# Scamp1 (Secretory carrier-associated membrane protein 1) in Mus musculus (entries 1 to 167 of 335)

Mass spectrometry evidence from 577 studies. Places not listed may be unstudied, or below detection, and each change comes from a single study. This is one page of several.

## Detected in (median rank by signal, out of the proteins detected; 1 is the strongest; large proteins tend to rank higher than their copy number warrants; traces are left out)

* primary neurons | #370 of 9200 (1 study)
* dentate gyrus | #340 of 4700 (1 study)
* frontal cortex | #460 of 4200 (3 studies, 310 to 780)
* mixed forebrain culture | #420 of 3300 (1 study)
* peritoneal mast cells | #640 of 4700 (1 study)
* hippocampus | #610 of 4100 (47 studies, middle half 480 to 860)
* cultured hippocampal neurons | #670 of 4400 (1 study)
* striatum | #710 of 4700 (11 studies, middle half 580 to 1000)
* brainstem | #740 of 5000 (2 studies, 660 to 820)
* hippocampal CA pyramidal cell layer | #640 of 3800 (1 study)
* peritoneal macrophages | #890 of 6800 (1 study)
* Paneth cells (Mus musculus with Salmonella enterica) | #750 of 4600 (1 study)
* prefrontal cortex | #830 of 5600 (4 studies, 560 to 1300)
* hypothalamus | #700 of 3900 (9 studies, middle half 650 to 760)
* pancreatic islets | #850 of 5700 (6 studies, 460 to 1500)
* sperm | #730 of 4200 (3 studies, 320 to 1700)
* retina | #700 of 3800 (14 studies, middle half 580 to 840)
* intestinal crypt (Paneth cell-enriched) | #360 of 1000 (1 study)
* Paneth cells | #790 of 4600 (1 study)
* brain endothelial cells | #770 of 4300 (5 studies, 440 to 1200)
* neural retina | #930 of 6200 (2 studies, 790 to 1100)
* medial prefrontal cortex | #590 of 2400 (1 study)
* olfactory bulb | #740 of 3600 (3 studies, 320 to 760)
* superior mesenteric artery | #620 of 2400 (1 study)
* cortex | #730 of 3400 (4 studies, 580 to 1100)
* spinal cord | #730 of 3300 (6 studies, 510 to 1200)
* cerebral microvessels | #610 of 2300 (1 study)
* cultured microglia | #1100 of 7000 (1 study)
* cerebral cortex | #890 of 4500 (15 studies, middle half 640 to 1200)
* cerebellum | #780 of 3500 (12 studies, middle half 680 to 860)
* brain | #880 of 4400 (48 studies, middle half 580 to 1200)
* cortico-hippocampal neurons | #830 of 3800 (1 study)
* ventral tegmental area | #790 of 3200 (1 study)
* liver sinusoidal endothelial cells | #1100 of 6500 (1 study)
* nucleus accumbens | #600 of 1700 (4 studies, 420 to 800)
* GT1-7 cells | #890 of 3700 (1 study)
* nucleus pulposus | #970 of 4300 (1 study)
* dentate gyrus granule cell layer | #910 of 3700 (1 study)
* corpus callosum | #1100 of 5100 (2 studies, 1000 to 1100)
* forebrain | #1100 of 4700 (2 studies, 400 to 1700)
* thalamus | #1100 of 5200 (2 studies, 720 to 1500)
* motor cortex | #710 of 2100 (1 study)
* pulmonary artery smooth muscle cells | #740 of 2200 (1 study)
* caudate putamen | #620 of 1500 (1 study)
* cortical neurons | #1100 of 4900 (9 studies, middle half 730 to 1700)
* astrocytes | #1400 of 6800 (2 studies, 1200 to 1500)
* Hoxb8-derived macrophages | #1200 of 5100 (2 studies, 1100 to 1300)
* medial forebrain bundle | #640 of 1500 (1 study)
* BV-2 cells | #1300 of 6000 (5 studies, 1000 to 2600)
* glomerular endothelial cells | #1100 of 4000 (1 study)
* mini-oocytes | #1300 of 6000 (1 study)
* macrophages | #1300 of 5500 (2 studies, 830 to 1700)
* monocytic MDSCs | #750 of 1900 (1 study)
* spinal cord macrophages | #1600 of 8400 (1 study)
* ventral mesencephalon | #700 of 1500 (1 study)
* liver-recruited macrophages | #1300 of 4600 (1 study)
* embryonic cerebral cortex | #1500 of 6200 (2 studies, 1200 to 1700)
* Purkinje cells | #960 of 2600 (1 study)
* oocytes | #1100 of 3600 (5 studies, 630 to 1600)
* forebrain excitatory neurons | #1300 of 4700 (1 study)
* Neuro-2a cells | #1400 of 5200 (4 studies, 940 to 1800)
* hippocampal neurons | #1600 of 7300 (2 studies, 860 to 2400)
* cornea | #640 of 1100 (1 study)
* hippocampal graft (Homo sapiens with Mus musculus) | #1700 of 7600 (1 study)
* prostate | #1100 of 3100 (2 studies, 900 to 1300)
* suprachiasmatic nucleus | #760 of 1500 (1 study)
* mast cells | #1600 of 6600 (1 study)
* bone marrow-derived dendritic cells | #1100 of 2900 (2 studies, 900 to 1300)
* bone marrow-derived dendritic cells (Mus musculus with Murine coronavirus) | #1000 of 2600 (1 study)
* microglia | #1600 of 5600 (10 studies, middle half 1100 to 1800)
* testis | #1600 of 5500 (8 studies, middle half 1300 to 1900)
* submandibular gland | #1300 of 3900 (1 study)
* peritoneal exudate cells | #1500 of 4700 (1 study)
* pancreatic cancer organoids | #1600 of 5100 (1 study)
* liver endothelial cells | #1400 of 4100 (1 study)
* circle of Willis | #1400 of 4000 (1 study)
* hepatoma cells | #2100 of 8600 (1 study)
* 1-cell embryo | #1100 of 2500 (1 study)
* spinal cord stem cell cultures | #1600 of 4900 (1 study)
* sublingual gland | #1500 of 3900 (1 study)
* round spermatids | #1800 of 6100 (2 studies, 1700 to 2000)
* LM3 cells | #1800 of 5800 (1 study)
* colon epithelial cells | #1700 of 4700 (5 studies, 1200 to 2300)
* kidney abscess (Mus musculus with Staphylococcus aureus) | #1100 of 2100 (1 study)
* distal colon | #1900 of 6000 (1 study)
* full-grown oocytes | #1400 of 3200 (2 studies, 1300 to 1600)
* cardiac endothelial cells | #1200 of 2100 (1 study)
* adipose tissue | #2100 of 6500 (1 study)
* muscle | #1500 of 3500 (1 study)
* proximal colon | #2000 of 5900 (1 study)
* right atrium | #1900 of 5500 (1 study)
* colon | #1700 of 4400 (8 studies, middle half 1400 to 2000)
* MIN6 cells | #1900 of 5600 (2 studies, 950 to 2900)
* intestinal epithelial cells | #2200 of 7300 (1 study)
* tenocytes | #2000 of 6200 (1 study)
* mesangial cells | #1500 of 3500 (1 study)
* paw skin | #2100 of 6900 (2 studies, 1800 to 2500)
* colon epithelium (Mus musculus with Citrobacter rodentium) | #2100 of 6300 (1 study)
* Hoxb8-derived neutrophils | #1600 of 3900 (1 study)
* left atrium | #1900 of 5500 (1 study)
* bone marrow-derived macrophages | #1900 of 5100 (11 studies, middle half 1700 to 2400)
* tendon | #1600 of 3600 (1 study)
* heart left ventricle | #1900 of 5000 (3 studies, 1800 to 2400)
* kidney glomerulus | #2500 of 8800 (1 study)
* hepatocytes | #2300 of 7100 (2 studies, 2000 to 2500)
* EpH4 cells | #1100 of 1800 (1 study)
* cortical cultures | #1700 of 4200 (1 study)
* heart infarct border zone | #1500 of 2900 (1 study)
* pancreatic cancer cells | #2300 of 7100 (1 study)
* pancreas | #2400 of 7400 (2 studies, 2100 to 2600)
* gastric epithelial cells | #1800 of 4400 (1 study)
* small cell lung cancer cells | #2100 of 5700 (1 study)
* 2-cell embryo | #1300 of 2200 (1 study)
* NIH-3T3 cells | #2200 of 5700 (3 studies, 2000 to 2900)
* cancer-associated fibroblasts | #2200 of 5500 (1 study)
* hippocampal slice culture | #1200 of 1700 (1 study)
* lung | #2100 of 5400 (20 studies, middle half 1400 to 3400)
* blastocyst | #1900 of 4200 (1 study)
* muscle-tendon junction | #1700 of 3400 (1 study)
* back skin | #1800 of 3600 (1 study)
* thoracic aorta | #2600 of 7900 (1 study)
* B16 cells | #2200 of 5600 (1 study)
* lung adenocarcinoma cells | #2200 of 5500 (1 study)
* cortical cultures (Mus musculus with Human alphaherpesvirus 1) | #1900 of 4100 (1 study)
* bone marrow neutrophils | #1900 of 3800 (2 studies, 1800 to 2000)
* IMG microglial cells | #2700 of 7700 (2 studies, 2500 to 2900)
* cardiomyocytes | #2300 of 5800 (2 studies)
* glomerulus | #2200 of 5100 (4 studies, 1200 to 3600)
* lung neutrophils | #2000 of 4000 (2 studies, 1700 to 2300)
* calvarial osteoblasts | #2200 of 4800 (1 study)
* cortical astrocytes | #2500 of 6500 (1 study)
* podocytes | #2300 of 5500 (2 studies, 1100 to 3500)
* late 2-cell embryo | #2300 of 5200 (2 studies, 1500 to 3000)
* bone marrow-derived macrophages (Mus musculus with Mycobacterium avium) | #1400 of 2100 (1 study)
* lens | #1800 of 3200 (1 study)
* dorsal root ganglion | #2800 of 7900 (3 studies, 1500 to 3100)
* oocytes and preimplantation embryos | #1600 of 2600 (1 study)
* left ventricle | #2200 of 4900 (3 studies, 2000 to 2600)
* Hepa 1-6 cells | #2500 of 6100 (2 studies, 2300 to 2700)
* reprogrammed hepatocytes | #2000 of 3800 (1 study)
* aortic root | #1600 of 2400 (1 study)
* bone marrow inflammatory monocytes | #2600 of 6700 (1 study)
* right ventricle | #2300 of 5000 (2 studies)
* osteoclasts | #1900 of 3400 (1 study)
* embryo | #2400 of 5400 (2 studies, 1700 to 3200)
* aorta | #2200 of 4400 (3 studies, 900 to 3000)
* glomeruli | #3300 of 9700 (1 study)
* brown adipose tissue | #2600 of 6000 (5 studies, 1800 to 4000)
* liver | #2400 of 5200 (60 studies, middle half 2000 to 2800)
* spermatocytes | #2800 of 7000 (1 study)
* cecum | #2200 of 4200 (1 study)
* kidney | #2400 of 5200 (20 studies, middle half 1900 to 3400)
* embryonic stem cells | #2600 of 5700 (6 studies, 1400 to 4300)
* cortical neurons (Mus musculus with West Nile virus) | #2400 of 4800 (1 study)
* alveolar macrophages | #2200 of 4000 (1 study)
* alveolar type 2 cells | #2100 of 3700 (1 study)
* hematopoietic progenitor cells | #2800 of 6600 (1 study)
* intestinal organoids | #2400 of 4600 (3 studies, 1700 to 3800)
* heart | #2300 of 4200 (18 studies, middle half 1700 to 2700)
* Pfa1 cells | #2200 of 4100 (1 study)
* late 1-cell embryo | #2500 of 5200 (2 studies, 1800 to 3300)
* fibroblasts | #2800 of 6400 (2 studies, 2700 to 3000)
* ovary | #2900 of 6900 (2 studies, 2000 to 3900)
* 4-cell embryo | #2100 of 3600 (2 studies, 1200 to 3100)
* cortical thymic epithelial cells | #1900 of 2900 (1 study)
* gonadal white adipocytes | #3200 of 7600 (1 study)
* MII oocytes | #2600 of 5200 (2 studies, 2100 to 3100)